== At5g27470 (Serine--tRNA ligase, cytoplasmic), Arabidopsis thaliana ==

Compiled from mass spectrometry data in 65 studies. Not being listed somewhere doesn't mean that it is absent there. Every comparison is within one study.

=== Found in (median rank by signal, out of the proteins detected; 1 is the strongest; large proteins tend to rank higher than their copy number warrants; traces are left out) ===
* cell suspension culture; no. 360 of 4800 (1 study)
* embryo; no. 290 of 1900 (1 study)
* mature pollen; no. 430 of 3700 (1 study)
* leaf epidermis (Arabidopsis thaliana with Fusarium graminearum); no. 450 of 3600 (1 study)
* root; no. 570 of 5700 (6 studies, 320 to 1100)
* cultured cells; no. 470 of 3500 (3 studies, 270 to 1100)
* leaf epidermis; no. 500 of 3700 (1 study)
* rosette; no. 470 of 3100 (4 studies, 350 to 730)
* whole plant; no. 610 of 4600 (5 studies, 460 to 1300)
* seedling; no. 660 of 3900 (20 studies, middle half 540 to 810)
* dry seed; no. 590 of 2800 (1 study)
* shoot; no. 820 of 4400 (5 studies, 510 to 1800)
* leaf; no. 770 of 2600 (14 studies, middle half 630 to 980)
* seed; no. 590 of 1400 (3 studies, 480 to 640)
* seedling (Arabidopsis thaliana with Actinacidiphila bryophytorum); no. 1000 of 2400 (1 study)
* seedling (Arabidopsis thaliana with Actinacidiphila cocklensis); no. 1100 of 2400 (1 study)

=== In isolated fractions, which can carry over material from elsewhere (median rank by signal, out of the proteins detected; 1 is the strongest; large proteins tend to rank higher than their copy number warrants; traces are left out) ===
* cell suspension culture, soluble fraction; no. 200 of 6000 (1 study)
* cotyledon, soluble fraction; no. 250 of 1800 (1 study)
* hypocotyl, cytosol; no. 320 of 2900 (1 study)
* leaf, ammonium sulfate fraction; no. 240 of 1300 (1 study)
* seed, monosomes; no. 1300 of 6300 (1 study)

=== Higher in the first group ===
* simultaneous copper and iron deficiency vs control — rosette leaves of hydroponically grown Arabidopsis thaliana Col-0 plants — 1.5x (n=4)
* carbon starvation vs control with carbon, in atg8 nine-gene mutant — Arabidopsis thaliana plants — 1.5x (n=4)

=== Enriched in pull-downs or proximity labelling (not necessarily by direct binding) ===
* BIN2-YFP-TurboID vs YFP-YFP-TurboID proximity labeling — transgenic Arabidopsis thaliana seedlings expressing TurboID fusions, grown 16 days on 14N or 15N medium — 3.1x (n=2)